Glycine max Peptidase A1 domain-containing protein (LOC100784561) [I1JW44]

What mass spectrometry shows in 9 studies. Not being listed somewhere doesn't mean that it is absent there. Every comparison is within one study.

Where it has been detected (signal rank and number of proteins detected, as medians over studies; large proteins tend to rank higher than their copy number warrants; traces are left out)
- alternative protein food | rank 290 of 4300 (1 study)
- root | rank 480 of 5500 (1 study)
- seed | rank 410 of 3500 (1 study)
- leaf | rank 360 of 1800 (4 studies, 130 to 560)
- tofu | rank 350 of 1300 (1 study)
- miso (microbial community with Glycine max) | rank 360 of 1200 (1 study)
- leaf (Glycine max with Tetranychus urticae) | rank 340 of 840 (1 study)
- radicle | rank 1400 of 3100 (1 study)

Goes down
- low phosphate vs high phosphate [first trifoliate leaves of soybean (Williams 82) seedlings grown hydroponically]: 1.8× (n=3)